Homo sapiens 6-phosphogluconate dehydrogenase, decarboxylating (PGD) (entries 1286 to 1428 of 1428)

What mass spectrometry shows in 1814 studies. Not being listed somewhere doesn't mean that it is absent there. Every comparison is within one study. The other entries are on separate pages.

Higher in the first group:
• differentiation day 4 (96 h) vs proliferating myoblasts (day -1) [immortalized human KM155C25 skeletal muscle satellite cells]: 1.6x (n=3)
• bicalutamide-resistant vs parental [human LNCaP prostate cancer cells grown in 2D culture]: 1.7x (n=3)
• CL1-5 cell line vs CL1-0 cell line [membrane proteins from human lung adenocarcinoma cell lines]: 4.1x (n=3)
• long-term estrogen-deprived (LTED) vs parental, both serum-starved and unstimulated [human MCF7 breast cancer cells]: 2x (n=3)
• long-term estrogen-deprived (LTED) cells in their own estrogen-free medium vs parental cells in normal medium [human MCF7 breast cancer cells]: 1.8x (n=3)
• long-term estrogen deprivation vs parental regular medium [human MCF7 breast cancer cells]: 1.8x (n=3)
• palbociclib (7 days) vs DMSO, in serum-containing medium [human MDA-MB-231 breast cancer cells]: 1.5x (n=2)
• palbociclib (7 days) vs DMSO, serum-free medium for the last 24 h [human MDA-MB-231 breast cancer cells]: 1.3x (n=3)
• palbociclib (7 days) vs DMSO [serum-free culture medium of human MDA-MB-231 breast cancer cells]: 1.3x (n=3)
• 100 nM crenolanib vs DMSO control [extracellular vesicles secreted by human MOLM-14 acute myeloid leukemia cells]: 1.3x (n=3)
• 10 nM crenolanib plus 50 nM HPI-1 vs DMSO control [extracellular vesicles secreted by human MOLM-14 acute myeloid leukemia cells]: 1.3x (n=3)
• interferon gamma (M1 polarisation) vs M-CSF-only control [surface proteins of human monocyte-derived macrophages differentiated in culture from CD14+ blood monocytes]: 2.1x (n=2)
• PAR2 agonist AC 264613 (100 µM, 3 h) vs untreated [neutrophil extracellular traps released by human blood neutrophils]: 2.8x (n=3)
• doxycycline-induced CDS2 knockout vs DMSO vehicle [human OMM2.5 uveal melanoma cells expressing Cas9 with a doxycycline-inducible CDS2 sgRNA]: 1.3x (n=3)
• pancreatoblastoma vs normal [formalin-fixed paraffin-embedded pancreas tissue from people]: 1.7x (n=9)
• pancreatic ductal adenocarcinoma vs normal [formalin-fixed paraffin-embedded pancreas tissue from people]: 2x (n=9)
• JWJ-01-306 (5 days) vs DMSO [human pancreatic ductal adenocarcinoma cells]: 1.8x (n=3)
• PC3 prostate cancer cells vs benign RWPE-1 cells, both in MEM [human PC3 prostate cancer cells vs human RWPE-1 benign prostate epithelial cells]: 1.5x (n=3)
• cisplatin-induced drug-resistant cells vs parental [single human PC3 prostate cancer cells]: 1.7x (n=72)
• STAU1 knockdown vs control [human RD embryonal rhabdomyosarcoma cells]: 2x (n=3)
• erythrocytes vs circulating reticulocytes [human erythrocytes isolated from peripheral blood vs human circulating reticulocytes isolated from peripheral blood]: 1.7x (n=4)
• palbociclib alone (enlarged) vs palbociclib plus Torin1 for 6 days [human RPE1 cells arrested in G1 with palbociclib]: 1.4x (n=3)
• lesional vs normally looking skin of psoriasis patients [skin biopsies of human volunteers and psoriasis patients]: 1.9x (n=5)
• skin incision vs contralateral non-incised skin [skin biopsies of human volunteers]: 1.6x (n=21)
• 2 days after wounding vs 1 day after wounding [full-thickness skin biopsies from leg wounds of healthy older adults]: 2.1x (n=14)
• 7 days after wounding vs 1 day after wounding [full-thickness skin biopsies from leg wounds of healthy older adults]: 2.2x (n=14)
• periprosthetic joint infection vs non-infectious arthroplasty failure [sonicate fluid from arthroplasty components removed at revision surgery from people]: 2.2x (n=24)
• postoperative leakage vs no leakage, day 3 after surgery [postoperative abdominal drain fluid from patients after pancreatic surgery]: 2.3x (n=14)
• semantic dementia vs non-demented controls [laser-microdissected grey matter of temporal cortex from human post-mortem brain]: 1.8x (n=22)
• early-onset Alzheimer's disease vs age-matched cognitively unimpaired younger controls [post-mortem middle temporal lobe grey matter from human donors]: 2.1x (n=11)
• PMA-differentiated M0 macrophages vs undifferentiated THP-1 monocytes [PMA-differentiated human THP-1 macrophages vs human THP-1 cells]: 2.1x (n=3)
• H2O2 (5 min) vs untreated [chromatin fraction of human U2OS cells]: 1.6x (n=4)
• reconditioning with whole blood vs decellularized [tissue-engineered human veins]: 2.1x (n=15)

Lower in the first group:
• HIV-1 and SARS-CoV-2 co-infection vs mock [primary human brain astrocytes cultured from healthy cortical tissue]: 1.3x (n=3)
• 1 month after liposomal amphotericin B treatment vs active disease before treatment [plasma-derived extracellular vesicles from patients with visceral leishmaniasis]: 2.1x (n=3, technical repeats)
• bone marrow (immature) reticulocytes vs circulating reticulocytes [human bone marrow reticulocytes vs human circulating reticulocytes isolated from peripheral blood]: 2.3x (n=4)
• oral squamous cell carcinoma vs normal-looking adjacent mucosa [buccal mucosa tissue of human patients]: 6.6x (n=4)
• active eosinophilic esophagitis vs controls without active disease [esophageal biopsies from people]: 1.9x (n=15)
• Barrett's esophagus vs normal esophagus [esophageal biopsies from humans]: 4.2x (n=5)
• eosinophilic esophagitis vs healthy control [esophageal epithelial biopsies from adults]: 1.9x (n=10)
• MRPS27 knockout vs wild type [human HEK293 cells]: 1.6x (n=4)
• MRPS31 knockout vs wild type [human HEK293 cells]: 2.2x (n=4)
• cPDS vs untreated [human HEK293T cells]: 1.6x (n=5)
• HCMV infection (48 h) vs mock, in wild-type cells [human HFF-1 foreskin fibroblasts]: 1.5x (n=4)
• HCMV infection (72 h) vs mock, in wild-type cells [human HFF-1 foreskin fibroblasts]: 1.7x (n=4)
• MG132 (from 2 h after infection) vs no MG132, in vaccinia virus infection at 12 h [human HFFF-TERT fibroblasts]: 1.4x (n=3)
• Ngn2-induced neurons (18 days) vs hiPSCs [human hiPSC-derived Ngn2-induced neurons vs human hiPSCs]: 1.6x (n=2)
• day 4 vs day 0 of neuronal differentiation [H9 human embryonic stem cells differentiating into induced neurons by NGN2 induction]: 1.5x (n=2)
• day 6 vs day 0 of neuronal differentiation [H9 human embryonic stem cells differentiating into induced neurons by NGN2 induction]: 1.3x (n=2)
• day 8 vs day 0 of neuronal differentiation [H9 human embryonic stem cells differentiating into induced neurons by NGN2 induction]: 1.3x (n=2)
• day 5 vs day 0 of doxycycline-induced NGN3 differentiation [human NGN3-inducible iPSC-derived neurons (NGN3m line) differentiated in culture]: 1.9x (n=3)
• day 5 vs day 3 of doxycycline-induced NGN3 differentiation [human NGN3-inducible iPSC-derived neurons (NGN3m line) differentiated in culture]: 1.6x (n=3)
• day 4 of differentiation vs day 0 iPSCs [human Ff-I01 iPSCs differentiated into hepatocyte-like cells in 2D culture]: 1.5x (n=2)
• day 7 of differentiation vs day 0 iPSCs [human Ff-I01 iPSCs differentiated into hepatocyte-like cells in 2D culture]: 3.9x (n=3)
• day 9 of differentiation vs day 0 iPSCs [human Ff-I01 iPSCs differentiated into hepatocyte-like cells in 2D culture]: 2.5x (n=3)
• day 11 of differentiation vs day 0 iPSCs [human Ff-I01 iPSCs differentiated into hepatocyte-like cells in 2D culture]: 2.5x (n=3); this study has 2 more such comparisons
• imatinib-resistant ImR vs parental K562, both drug-free [human K562 chronic myeloid leukemia cells and their imatinib-resistant derivative ImR]: 1.4x (n=4)
• formalin-fixed paraffin-embedded vs fresh frozen preservation [WHO grade I meningioma tumour tissue from patients]: 1.5x (n=8)
• crenolanib vs PDGFB [conditioned medium of human pancreatic stellate cells]: 1.7x (n=3)
• 500 nM brequinar (7 days) vs DMSO [human PaTu-8902 pancreatic cancer cells]: 1.4x (n=3)
• leiomyosarcoma vs undifferentiated pleomorphic sarcoma [formalin-fixed paraffin-embedded soft tissue sarcoma tumours from patients]: 1.6x (n=10)
• synovial sarcoma vs undifferentiated pleomorphic sarcoma [formalin-fixed paraffin-embedded soft tissue sarcoma tumours from patients]: 1.8x (n=8)
• TNF plus cycloheximide (24 h) vs before treatment [culture supernatant of human THP-1 cells]: 2.3x (n=4)
• CPSF6 knockdown vs non-silencing control, both at 39 °C [human U-2 OS osteosarcoma cells]: 1.6x (n=4)
• osteoblastic vs osteolytic prostate cancer bone metastasis [decalcified lumbar vertebral cancellous bone from human cadavers]: 1.3x (n=14)

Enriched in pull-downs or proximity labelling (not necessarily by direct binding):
• FLAG-AK2 pull-down vs empty vector pull-down, both SDA crosslinked in cells [anti-FLAG pull-downs from human 293 cells transfected with FLAG-AK2 vs anti-FLAG pull-downs from human 293 cells transfected with empty vector]: 2.5x (n=3)
• HA-SARS-CoV-2 ORF3 pull-down vs control pull-down [anti-HA pull-downs from human A549 cells expressing HA-tagged viral proteins]: 3.4x (n=4)
• NCAP-GFP-His pull-down vs GFP-His alone, both after 100 µM arsenite for 1 h [anti-His pull-downs from human A549 lung carcinoma cells transfected with GFP-His-tagged constructs]: 2.3x (n=3)
• PLIN1-APEX2 labeling vs negative control without H2O2, both with forskolin [neutravidin pull-downs of biotinylated proteins from human adipocytes differentiated in culture from adipose-derived progenitor cells]: quantified only in PLIN1 Fsk (n=3)
• nanoparticle set A enrichment vs no nanoparticles [human cerebrospinal fluid peptides in the flow-through of mixed-mode anion exchange glycopeptide enrichment]: 6.1x (n=2)
• APEX-KCNK3 pull-down vs YFP or empty-vector control [streptavidin pull-downs of biotinylated proteins from human cells expressing APEX constructs]: quantified only in APEX-KCNK3 (n=3)
• ATP5A pull-down vs mitochondrial-targeted control, empty vector, DMSO [streptavidin pull-downs of mitochondrial fractions from human cultured cells expressing TurboID (BF) fusions]: 2.1x (n=3)
• anti-p110alpha pull-down vs IgG control [immunoprecipitates from human EFE184 endometrial cancer cells]: quantified only in p110alpha IP (n=3)
• PARP10 pull-down vs control pull-down [His-PARP10 pull-downs from human HCT116 cell lysate]: 2x (n=4)
• HUWE1 pull-down vs IgG control, parental cells [immunoprecipitates from parental human HCT116 cells]: quantified only in Parental HUWE1 IP (n=3)
• HUWE1 pull-down vs IgG control, HUWE1-WT cells [immunoprecipitates from human HCT116 cells with the wild-type HUWE1 cysteine re-introduced at the endogenous locus]: quantified only in WT HUWE1 IP (n=3)
• PP1alpha pull-down vs GFP alone [Strep-Tactin pull-downs from human HEK293 Flp-In T-REx cells stably expressing Strep-HA tagged bait proteins]: 4.1x (n=3)
• APEX2-CFTR WT pull-down vs non-transfected cells [streptavidin pull-downs of biotinylated proteins from human HEK293 cells]: 7.7x (n=3)
• APEX2-ULK1 vs APEX2 alone, both with FIP200 siRNA [APEX2 proximity-labelling streptavidin pull-downs from human HEK293 Flp-In T-REx cells]: 2.7x (n=3)
• RAB5C-SAMM50 split-TurboID vs SAMM50 C-terminal half alone, both with Twinkle K319E expression [streptavidin pull-downs of biotinylated proteins from human HEK293 cells expressing split-TurboID constructs]: quantified only in RAB5C-SAMM50 split (n=4)
• AIFM1-HA pull-down vs mock [anti-HA pull-downs from human HEK293T AIFM1 knockout cells]: 6.3x (n=4)
• probe OXS008450 (5 uM) pull-down vs DMSO vehicle [photo-affinity probe pull-downs from human HL-60 cells]: quantified only in Probe (n=3)
• Kv1.3-TurboID fusion pull-down vs non-TurboID control pull-down [streptavidin pull-downs of biotinylated proteins from human Jurkat T cells]: 2.6x (n=3)
• 3D spheroids (tumor-initiating cell enriched) vs 2D culture [human L3.6pl pancreatic cancer cells]: 1.3x (n=2)
• TLR7 probe vs IgG control [streptavidin pull-downs of cell-surface proximity-labelled human MEL562 melanoma cells]: 8.6x (n=3)
• anti-GR pull-down vs rabbit IgG pull-down, vehicle-treated cells [chromatin RIME pull-downs from human NALM6 B-cell acute lymphoblastic leukemia cells]: quantified only in GR vehicle (n=3)
• OB-b3 probe vs parent compound OB-b alone [streptavidin-type (NeutrAvidin) enrichment of probe-labelled proteins from human SJSA-1 cells]: quantified only in probe (n=4)
• probe PP-2 vs parent compound without probe [biotin-neutravidin enrichments of photo-crosslinked, clicked proteins from human SJSA-1 osteosarcoma cells]: quantified only in probe (n=4)

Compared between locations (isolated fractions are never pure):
• embryonal carcinoma cells vs foreskin fibroblasts [Homo sapiens]: 1.8x higher (n=3)
• adipocyte-fraction EVs vs stromal vascular fraction EVs [Homo sapiens extracellular vesicles]: 1.9x lower (n=11)
• primary adipocytes vs stromal vascular fraction [Homo sapiens]: 3.6x higher (n=7)
• EV-rich SEC fraction vs bulk protein SEC fraction [Homo sapiens ascites]: 9.2x higher (n=12)
• density fraction 4 (endo-lysosomal-enriched EVs) vs fraction 1 (plasma membrane-enriched EVs) [extracellular vesicles isolated by density gradient from postmortem brain tissue of individuals with Alzheimer's disease]: 1.8x lower (n=8)
• density fraction 7 (mitochondria-enriched EVs) vs fraction 4 (endo-lysosomal-enriched EVs) [extracellular vesicles isolated by density gradient from postmortem brain tissue of individuals with Alzheimer's disease]: 1.6x lower (n=8)
• density fraction 8 vs fraction 1 [extracellular vesicles isolated by density gradient from postmortem brain tissue of individuals with Alzheimer's disease]: 2.2x lower (n=5)
• immune-enriched vs tumor-enriched cellular neighborhood [archival FFPE triple-negative breast cancer tissue, laser-microdissected cellular neighborhoods]: 2.3x higher (n=4)
• CAF secretome vs colorectal cancer cell secretome [Homo sapiens culture medium]: 1.4x higher (n=9)
• nucleus vs cytosol, resting cells [Homo sapiens CD4+ T cells]: 4.7x lower (n=3)
• membrane/organelle fraction vs cytosol, resting cells [Homo sapiens CD4+ T cells]: 3.6x lower (n=3)
• isolated cerebral vessels vs bulk cortical tissue [cortical brain tissue of healthy adult humans]: 11x lower (n=4)
• nucleus vs cytoplasm in mock-infected cells [Homo sapiens cultured cells]: 6.3x lower (n=4)
• exomeres vs extracellular vesicle pellet, 2D culture [conditioned medium of human DiFi colorectal cancer cells]: 3.7x higher (n=3)
• supermeres vs extracellular vesicle pellet, 2D culture [conditioned medium of human DiFi colorectal cancer cells]: 4.2x higher (n=3)
• heavy EVs vs small EVs [conditioned medium of human DiFi colorectal cancer cells grown in a 3D hollow-fiber bioreactor]: quantified only in Small EVs (n=4)
• non-vesicular fraction vs small EVs [conditioned medium of human DiFi colorectal cancer cells grown in a 3D hollow-fiber bioreactor]: quantified only in Small EVs (n=4)
• fibroblasts vs embryonic stem cells [Homo sapiens]: 4x lower (n=3)
• fibroblasts vs iPSCs [Homo sapiens]: 1.8x lower (n=3)
• foreskin fibroblasts vs H9 embryonic stem cells [Homo sapiens]: 1.6x lower (n=3)
• foreskin fibroblasts vs HS980 embryonic stem cells [Homo sapiens]: 1.6x lower (n=3)
• nuclear vs cytoplasmic fraction, mock-infected [Homo sapiens foreskin fibroblasts]: 10x lower (n=3)
• HBMEC/ciB vs hCMEC/D3 plasma membrane [Homo sapiens plasma membrane]: 2.9x higher (n=3)
• immortalized HCMEC/D3 cells vs primary HBMVEC [Homo sapiens]: 2.3x lower (n=3)
• nuclear fraction vs cytoplasmic fraction [Homo sapiens HEK293F cells]: 13x lower (n=4)
• microsomes vs cell lysate [human HEK293T cells expressing cleavable epitope-tagged REEP5]: 1.4x lower (n=3)
• HepG2 cells vs PH5CH hepatocytes [Homo sapiens]: 1.7x higher (n=3)
• HT-29 cells vs iPSCs [Homo sapiens]: 1.5x lower (n=3)
• Huh-7 Lunet hepatoma cells vs HEK293 cells [Homo sapiens]: 3.1x higher (n=4)
• hiPS cells vs HEK293 cells, both carrying inducible KRAB-dCas9 [Homo sapiens]: 3.1x higher (n=3)
• neurites vs somata, wild-type ZNF804A [Homo sapiens iPSC-derived cortical neurons]: 1.5x higher (n=5)
• KURAMOCHI vs OVSAHO cells [Homo sapiens]: 2.1x higher (n=6)
• KURAMOCHI vs CAOV3 cells [Homo sapiens]: 1.7x higher (n=6)
• blood vessels vs alveoli [laser-microdissected formalin-fixed paraffin-embedded lung sections from people with idiopathic pulmonary fibrosis]: 3.3x lower (n=3)
• MCF-7 vs HEK293 cells [Homo sapiens]: 2.4x higher (n=3)
• MDA-MB-453 exosomes vs MCF7 exosomes [Homo sapiens extracellular vesicles]: 4.6x higher (n=4)
• monocytes vs CD8+ T cells [Homo sapiens]: 9.9x higher (n=4)
• extracellular vesicle fraction vs soluble factor fraction [serum-free conditioned medium of human MRC5 lung fibroblasts]: 3.8x lower (n=5)
• nucleus vs whole cell input [human neural stem cells]: 2.9x lower (n=4)
• nucleus vs cytosol [human neural stem cells]: 3.3x lower (n=4)
• large EVs vs small EVs, both from non-demented controls [Homo sapiens prefrontal cortex]: 4.3x higher (n=3, technical repeats)
• red blood cells vs dermal interstitial fluid [Homo sapiens]: 12x higher (n=5)
• skull vs vertebra [Homo sapiens]: 1.6x lower (n=15)
• large extracellular vesicles vs cell lysate [human SW620 colorectal cancer cells]: 1.8x higher (n=3)
• fibroblast-like synoviocytes vs mesenchymal stromal cells [Homo sapiens]: 1.7x higher (n=5)
• synovial fluid vs blood plasma [Homo sapiens]: 3.3x higher (n=9)
• extracellular vesicles vs whole cell lysate [Homo sapiens trophectoderm stem cells]: 1.6x higher (n=6)
• whole adipose tissue vs stromal vascular fraction [Homo sapiens]: 2.1x higher (n=7)
• white matter vs cortex in control brain [laser-microdissected formalin-fixed post-mortem human brain tissue]: 1.9x higher (n=3)

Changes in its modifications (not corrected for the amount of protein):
• K294 acetylation (P52209): HDAC3 knockout with catalytically inactive HDAC3 vs wild type [human HAP1 cells]: 1.5x lower (n=3)
• K309 acetylation (P52209): HDAC3 knockout with catalytically inactive HDAC3 vs wild type [human HAP1 cells]: 1.3x lower (n=3)
• K309 acetylation (P52209): KANSL2 knockout vs wild type [human JJN3 multiple myeloma cells]: 1.3x higher (n=4)
• K316 acetylation (P52209): HDAC3 knockout with catalytically inactive HDAC3 vs wild type [human HAP1 cells]: 1.3x lower (n=3)
• K59 ubiquitination (GlyGly-Lys) (P52209): SARS-CoV-2 infection (24 h) vs mock [human A549-ACE2 cells]: 2.1x higher (n=4)
• K64 acetylation (P52209): HDAC3 knockout with catalytically inactive HDAC3 vs wild type [human HAP1 cells]: 1.4x lower (n=3)